PPT1 – Palmitoyl-protein thioesterase 1, Homo sapiens (entries 1 to 274 of 1096)

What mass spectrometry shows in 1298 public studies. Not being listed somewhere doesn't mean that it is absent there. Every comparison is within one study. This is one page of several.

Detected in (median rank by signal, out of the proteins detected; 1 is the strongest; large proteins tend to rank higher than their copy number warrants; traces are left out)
  THP-1 cells  #200 of 4400 (20 studies, middle half 150 to 260)
  THP-1 cells (Homo sapiens with Mycobacterium marinum)  #200 of 3100 (1 study)
  MD55A3 cells  #360 of 7700 (1 study)
  THP-1 macrophages  #270 of 4000 (10 studies, middle half 130 to 440)
  SK-BR-3 cells  #360 of 5600 (3 studies, 240 to 610)
  H441 cells  #510 of 7700 (2 studies, 470 to 560)
  MDA-MB-415 cells  #370 of 4000 (1 study)
  CD4+ CAR-T cells  #430 of 5100 (1 study)
  temporal cortex  #450 of 4800 (2 studies, 350 to 540)
  dentate gyrus  #460 of 4900 (1 study)
  tumor-associated macrophages  #450 of 4700 (2 studies, 260 to 630)
  peripheral blood AML blasts  #490 of 5500 (1 study)
  Merkel cell carcinoma xenograft tumor (Homo sapiens with Mus musculus)  #680 of 11000 (1 study)
  differentiated neural progenitor cells  #510 of 5900 (1 study)
  intestine  #340 of 2600 (1 study)
  RH36 cells  #440 of 4300 (1 study)
  frontal cortex  #410 of 3500 (6 studies, 330 to 940)
  cerebellar cortex  #280 of 1500 (1 study)
  medulla oblongata  #400 of 2900 (1 study)
  perirhinal cortex  #530 of 4900 (1 study)
  LP-1 cells  #680 of 8100 (1 study)
  microglia  #640 of 7200 (1 study)
  circulating osteoprogenitor cells  #410 of 2900 (1 study)
  exocrine pancreas  #600 of 5800 (2 studies, 550 to 660)
  NT2-D1 cells  #560 of 4800 (1 study)
  MEG-01 cells  #700 of 7300 (2 studies, 630 to 760)
  SEM cells  #740 of 8100 (1 study)
  diffuse intrinsic pontine glioma cells  #430 of 2600 (1 study)
  parietal cortex  #520 of 3700 (1 study)
  cerebellum  #520 of 3700 (5 studies, 310 to 850)
  HMEC-1 cells  #500 of 3300 (1 study)
  induced hepatocytes  #670 of 5900 (1 study)
  SK-MEL-28 cells  #740 of 7000 (2 studies, 670 to 810)
  motor cortex  #490 of 3000 (1 study)
  differentiated neurons  #520 of 3200 (1 study)
  peripheral blood leukemia cells  #690 of 5600 (3 studies, 530 to 800)
  thoracic aorta  #760 of 6800 (1 study)
  entorhinal cortex  #640 of 4800 (1 study)
  1411H cells  #420 of 2100 (1 study)
  iPSC-derived cardiomyocyte differentiation culture  #610 of 4400 (1 study)
  WM239A cells  #780 of 7200 (1 study)
  high-grade glioma  #560 of 3500 (2 studies, 500 to 610)
  KM12SM cells  #790 of 6700 (1 study)
  JJN-3 cells  #890 of 8400 (1 study)
  skin tumor  #780 of 6500 (1 study)
  articular chondrocytes  #830 of 7200 (1 study)
  THP-1 cells (Homo sapiens with Semliki Forest virus)  #690 of 4900 (1 study)
  temporal lobe  #610 of 3800 (1 study)
  occipital cortex  #610 of 3800 (1 study)
  OCI-AML5 cells  #770 of 5900 (1 study)
  embryonic stem cells  #860 of 7100 (6 studies, 590 to 3700)
  amygdala  #430 of 1700 (1 study)
  U937 cells  #760 of 5400 (6 studies, 630 to 1900)
  MDA-MB-468 cells  #780 of 5600 (5 studies, 520 to 1000)
  aortic valve  #650 of 3800 (1 study)
  middle temporal gyrus  #600 of 3200 (1 study)
  patient-derived tumoroids  #860 of 6600 (1 study)
  MUTZ-3 cells  #690 of 4200 (1 study)
  LUHMES cells  #740 of 4700 (2 studies, 450 to 1000)
  CD34+ bone marrow cells  #690 of 4100 (1 study)
  3D intestinal model  #350 of 1100 (1 study)
  THP-1 macrophages (Homo sapiens with Vaccinia virus)  #920 of 7200 (1 study)
  HCT-15 cells  #840 of 5900 (2 studies, 690 to 990)
  H9 embryonic stem cells  #740 of 4600 (1 study)
  BxPC-3 cells  #640 of 3300 (3 studies, 630 to 990)
  monocyte-derived macrophages  #720 of 4300 (9 studies, middle half 340 to 880)
  MNT-1 cells  #840 of 5800 (2 studies, 670 to 1000)
  adrenal gland  #880 of 6300 (3 studies, 600 to 940)
  KM12C cells  #920 of 6800 (1 study)
  PLB-985 cells  #860 of 5900 (1 study)
  OMM2.5 cells  #650 of 3400 (1 study)
  SET-2 cells  #860 of 5900 (1 study)
  substantia nigra  #780 of 4800 (3 studies, 720 to 1200)
  T47D cells  #740 of 4300 (8 studies, middle half 520 to 1200)
  CD8+ CAR-T cells  #900 of 6400 (1 study)
  ERα-CALUX cells  #780 of 4700 (1 study)
  pancreatic islets  #770 of 4700 (3 studies, 620 to 1600)
  induced pluripotent stem cells  #980 of 7200 (19 studies, middle half 720 to 1300)
  SK-MEL-239 cells  #790 of 4700 (1 study)
  hepatic progenitor cells  #670 of 3400 (1 study)
  SK-N-BE(2)-C cells  #790 of 4700 (1 study)
  CaOV3 cells  #830 of 5000 (1 study)
  CD34+ hematopoietic stem/progenitor cells  #970 of 7000 (1 study)
  Huh7 cells (Homo sapiens with Poliovirus)  #500 of 1800 (1 study)
  glioblastoma tumor  #660 of 3100 (1 study)
  HD-MB03 cells  #780 of 4300 (2 studies, 700 to 850)
  iPSC-derived macrophages  #790 of 4500 (4 studies, 540 to 1200)
  Huh7 cells (Homo sapiens with Dengue virus)  #500 of 1800 (1 study)
  mobilized peripheral blood CD34+ cells  #1100 of 8300 (1 study)
  brain  #740 of 3800 (5 studies, 19 to 1500)
  cerebral cortex  #880 of 5500 (5 studies, 580 to 2000)
  HepAD38 cells  #800 of 4400 (1 study)
  hepatocyte-like cells  #690 of 3300 (1 study)
  retinal pigment epithelium  #1000 of 7100 (1 study)
  OVCAR-3 cells  #1000 of 7300 (3 studies, 800 to 1200)
  KG-1 cells  #950 of 6000 (1 study)
  pluripotent stem cells  #920 of 5600 (1 study)
  coronary artery endothelial cells  #770 of 3900 (4 studies, 620 to 1400)
  sensorimotor cortex  #700 of 3200 (1 study)
  right atrial appendage  #780 of 3900 (1 study)
  iPSC-derived midbrain progenitor cells  #1000 of 6700 (1 study)
  mammary xenograft tumor (Homo sapiens with Mus musculus)  #1100 of 8100 (1 study)
  sonicate fluid  #660 of 2700 (1 study)
  dental pulp  #370 of 870 (1 study)
  3D bone model  #730 of 3300 (1 study)
  COR-L24 cells  #1200 of 8500 (1 study)
  ACH-3P cells  #650 of 2600 (1 study)
  endothelial colony forming cells  #1200 of 8300 (1 study)
  MV4-11 cells  #1000 of 6300 (6 studies, 440 to 1300)
  hippocampus  #830 of 4100 (4 studies, 700 to 1300)
  U1 cells (Homo sapiens with Human immunodeficiency virus 1)  #1000 of 6400 (1 study)
  brain organoids (Homo sapiens with Oropouche virus)  #940 of 5200 (1 study)
  kidney organoids  #810 of 3800 (2 studies, 540 to 1100)
  KYSE-270 cells  #1200 of 8300 (1 study)
  CuFi-5 cells  #800 of 3700 (1 study)
  acute myeloid leukemia cells  #860 of 4300 (1 study)
  NCI-H292 cells  #600 of 2000 (1 study)
  macrophages  #800 of 3600 (2 studies, 360 to 1200)
  astrocytes (Homo sapiens with Human immunodeficiency virus 1 with Severe acute respiratory syndrome coronavirus 2)  #1000 of 5600 (1 study)
  A431 cells  #1200 of 7900 (3 studies, 960 to 2500)
  LGG275 astrocytoma cells  #990 of 5300 (1 study)
  HL-60 cells  #920 of 4600 (6 studies, 680 to 1800)
  pancreatic tumor  #970 of 5100 (4 studies, 760 to 1300)
  OV231 cells  #1200 of 7200 (1 study)
  paraganglioma  #810 of 3500 (1 study)
  femoral artery  #830 of 3600 (1 study)
  spleen  #780 of 3200 (1 study)
  lymphoma cell lines  #1300 of 9100 (1 study)
  gastric cancer cell lines  #1200 of 7500 (1 study)
  2102Ep cells  #780 of 3200 (1 study)
  T-ALL cells  #1200 of 7500 (1 study)
  CD8+ T cell clones  #740 of 2800 (1 study)
  HCC1937 cells  #890 of 4100 (1 study)
  leukemic stem/progenitor cells  #1200 of 7800 (1 study)
  Mast97 cells  #1300 of 8700 (1 study)
  stem cell-derived islets  #960 of 4700 (1 study)
  stem cell-derived cerebral organoids  #1100 of 5600 (1 study)
  MAST109 cells  #1300 of 8700 (1 study)
  NCI-H2030 cells  #1100 of 5600 (2 studies, 730 to 1400)
  cervical squamous cell carcinoma cells  #1100 of 6300 (1 study)
  RD cells  #1200 of 7700 (2 studies, 990 to 1500)
  HEK293A cells  #940 of 4400 (1 study)
  ChiPS4 cells  #890 of 3900 (1 study)
  telencephalic organoids  #1100 of 5900 (1 study)
  neural stem cells  #1300 of 8400 (2 studies, 590 to 2000)
  neural progenitor cells  #1100 of 5700 (5 studies, 630 to 3000)
  bile duct  #990 of 4600 (1 study)
  dorsolateral prefrontal cortex  #780 of 2800 (1 study)
  HEL cells  #1100 of 5500 (1 study)
  ReN-derived astrocytes  #710 of 2300 (1 study)
  astrocytes (Homo sapiens with Severe acute respiratory syndrome coronavirus 2)  #1100 of 5600 (1 study)
  brain endothelial cells  #1400 of 8500 (1 study)
  tonsil  #1000 of 5000 (1 study)
  carotid atherosclerotic plaque  #810 of 3000 (2 studies, 600 to 1000)
  HLE-B3 cells  #1000 of 4600 (1 study)
  medulloblastoma  #1300 of 7700 (2 studies, 1000 to 1600)
  kidney endothelial cells  #1400 of 8500 (1 study)
  SH-SY5Y cells  #1300 of 7300 (14 studies, middle half 1100 to 1800)
  SIG-M5 cells  #1100 of 5800 (1 study)
  Huh7 cells (Homo sapiens with Zika virus)  #630 of 1800 (1 study)
  proximal tubular epithelial cells  #1200 of 6400 (1 study)
  Mono-Mac-6 cells  #1200 of 6000 (1 study)
  melanoma tumor  #780 of 2700 (1 study)
  OPM-2 cells  #1400 of 8100 (1 study)
  iPSC-derived neurons  #1200 of 6800 (6 studies, 650 to 2100)
  BeWo b30 cells  #960 of 4000 (1 study)
  liver metastasis  #1300 of 7000 (1 study)
  oral squamous cell carcinoma tissue  #630 of 1700 (1 study)
  BT-474 cells  #1200 of 5800 (4 studies, 920 to 2000)
  HGEK-16 gingival keratinocytes  #850 of 3100 (1 study)
  KG-1a cells  #1200 of 6000 (1 study)
  CHLA-266 cells  #800 of 2700 (1 study)
  CA1 region of hippocampus  #1100 of 5300 (1 study)
  meninges  #760 of 2400 (1 study)
  lung  #980 of 4000 (8 studies, middle half 890 to 1300)
  cerebral organoids  #1100 of 5400 (9 studies, middle half 1000 to 1300)
  PL-21 cells  #1200 of 5700 (1 study)
  HMC3 cells  #1400 of 8100 (2 studies, 1100 to 1700)
  lung endothelial cells  #1400 of 8500 (1 study)
  cardiac endothelial cells  #1400 of 8400 (1 study)
  teratoma  #910 of 3400 (1 study)
  hESC-derived organoids  #1300 of 7200 (1 study)
  KCNR cells  #1500 of 8700 (1 study)
  intrahepatic cholangiocarcinoma cell lines  #810 of 2700 (1 study)
  aqueous humor  #430 of 740 (6 studies, 220 to 570)
  blood outgrowth endothelial cells  #1400 of 8300 (1 study)
  HGEK-16 gingival keratinocytes (Homo sapiens with Aggregatibacter aphrophilus)  #910 of 3300 (1 study)
  EBC-1 cells  #1100 of 5000 (2 studies, 890 to 1300)
  SKM-1 cells  #1200 of 6000 (1 study)
  lentoid bodies  #1500 of 8700 (1 study)
  lung airway cells  #610 of 1500 (1 study)
  left ventricle  #1100 of 5000 (5 studies, 720 to 1800)
  carotid artery  #740 of 2200 (1 study)
  patient-derived glioblastoma cells  #1000 of 4100 (1 study)
  vitreous humor  #370 of 550 (2 studies, 370 to 380)
  melanoma  #1400 of 7300 (3 studies, 620 to 3000)
  H292 cells  #660 of 1700 (1 study)
  HepG2 cells  #1200 of 5900 (20 studies, middle half 940 to 1500)
  craniopharyngioma  #960 of 3600 (1 study)
  AC16 cells  #1300 of 6500 (2 studies, 720 to 1900)
  SW620 cells  #1300 of 6500 (5 studies, 910 to 1800)
  A375R cells  #1200 of 5600 (1 study)
  iPSC-derived microglia  #1300 of 6500 (3 studies, 220 to 1500)
  BE(2)-C cells  #1200 of 5400 (2 studies, 1100 to 1300)
  HGEK-16 gingival keratinocytes (Homo sapiens with Aggregatibacter actinomycetemcomitans)  #950 of 3300 (1 study)
  OCI-AML2 cells  #1200 of 5200 (2 studies, 1000 to 1400)
  urinary bladder  #1100 of 4600 (1 study)
  pancreatic stroma  #1200 of 5300 (1 study)
  EOL-1 cells  #1300 of 5900 (1 study)
  prostate  #1200 of 4700 (2 studies, 920 to 1400)
  Kasumi-1 cells  #1100 of 4500 (3 studies, 1000 to 1500)
  SU-DIPGXIII cells  #860 of 2600 (1 study)
  Jurkat cells  #1300 of 5600 (19 studies, middle half 1000 to 1700)
  double-positive cells  #1300 of 5800 (1 study)
  Panc-1 cells  #1300 of 5900 (7 studies, 870 to 2800)
  HBLAK cells  #840 of 2400 (1 study)
  iPSC-derived cardiac cells  #1400 of 6800 (1 study)
  SF188 cells  #900 of 2800 (1 study)
  NCH82 cells  #870 of 2600 (1 study)
  AML blasts  #1300 of 5800 (2 studies, 840 to 1800)
  SK-N-BE(2) cells  #1400 of 6600 (2 studies, 1000 to 1800)
  MDA-MB-436 cells  #700 of 1600 (1 study)
  KM12L4a cells  #1300 of 5600 (1 study)
  cartilage chondrocytes  #960 of 3100 (1 study)
  LN-229 cells  #930 of 2900 (1 study)
  HGEK-16 gingival keratinocytes (Homo sapiens with Aggregatibacter aphrophilus with Aggregatibacter actinomycetemcomitans)  #1000 of 3300 (1 study)
  liver endothelial cells  #1600 of 8400 (1 study)
  neuroepithelial stem cells  #990 of 3200 (1 study)
  valve interstitial cells  #1500 of 7600 (1 study)
  MelJuSo cells  #1200 of 5000 (2 studies, 1200 to 1300)
  H1299 cells  #1500 of 7300 (3 studies, 1500 to 3300)
  SeAx cells  #1000 of 3500 (1 study)
  PEO1 cells  #1400 of 6300 (1 study)
  lung tumor  #1200 of 4700 (5 studies, 1200 to 1300)
  UT-7 cells  #1400 of 5900 (1 study)
  A1847 cells  #1200 of 4400 (1 study)
  prostate cancer cells  #1600 of 8400 (2 studies, 1400 to 1900)
  iPSC-derived dopaminergic neurons  #1700 of 8800 (1 study)
  medulloblastoma tumor  #1600 of 8300 (1 study)
  IMR-32 cells  #1000 of 3200 (1 study)
  tear fluid  #980 of 3000 (5 studies, 510 to 1500)
  low-grade serous ovarian carcinoma cell lines  #1300 of 5500 (1 study)
  bronchoalveolar lavage fluid  #800 of 2000 (3 studies, 570 to 1200)
  neurons  #1400 of 5800 (1 study)
  HEK293 cells  #1400 of 6000 (46 studies, middle half 1200 to 2000)
  NB4 cells  #1300 of 4900 (2 studies, 1000 to 1500)
  pancreatic β-like cell spheroids  #880 of 2400 (1 study)
  T cells  #1000 of 3300 (6 studies, 330 to 2000)
  T-REx-293 cells  #1500 of 7100 (2 studies, 1200 to 1800)
  granulosa cells  #1100 of 4000 (4 studies, 850 to 2200)
  LNCaP cells  #1300 of 5000 (8 studies, middle half 1100 to 1400)
  ME-1 cells  #1400 of 5800 (1 study)
  iris  #960 of 2800 (1 study)
  tear fluid and conjunctival cells  #600 of 1100 (1 study)
  SU.86.86 cells  #1600 of 7900 (1 study)
  MM6 cells  #1400 of 5900 (1 study)
  choroid plexus organoids  #1500 of 6300 (1 study)
  iPSC-derived cardiomyocytes  #1400 of 6100 (6 studies, 250 to 3600)
  NCI-H23 cells  #1400 of 6100 (2 studies, 760 to 2100)
  exocrine pancreas parenchyma  #1400 of 5900 (1 study)
  LS174T cells  #1400 of 6000 (1 study)
  OE19 cells  #1000 of 3200 (1 study)
  bone marrow stromal stem cells  #1100 of 3700 (1 study)
  SUM159PT cells  #1400 of 5600 (5 studies, 1100 to 2400)
  OMM2.3 cells  #1100 of 3300 (1 study)
  breast tumor  #1200 of 4100 (7 studies, 420 to 2400)
  DAOY cells  #1400 of 5900 (2 studies, 380 to 2500)
  white matter  #1000 of 3100 (4 studies, 920 to 1500)
  HUVEC  #1500 of 6300 (6 studies, 1100 to 1700)
  MOLM-13 cells  #1300 of 4800 (4 studies, 720 to 1400)
  brainstem organoids  #1000 of 3000 (1 study)
  premotor cortex  #1100 of 3700 (1 study)
  cortical neurons  #870 of 2200 (1 study)
  organotypic epidermis  #1500 of 6700 (1 study)